# MYH8 Myosin heavy chain 8, Bos taurus

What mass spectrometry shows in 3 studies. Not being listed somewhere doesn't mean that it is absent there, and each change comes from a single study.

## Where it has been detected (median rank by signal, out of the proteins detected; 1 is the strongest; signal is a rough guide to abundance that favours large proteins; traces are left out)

- skeletal muscle | rank 61 of 940 (1 study)
- longissimus thoracis muscle | rank 51 of 600 (1 study)
- myoblasts | rank 1900 of 4800 (1 study)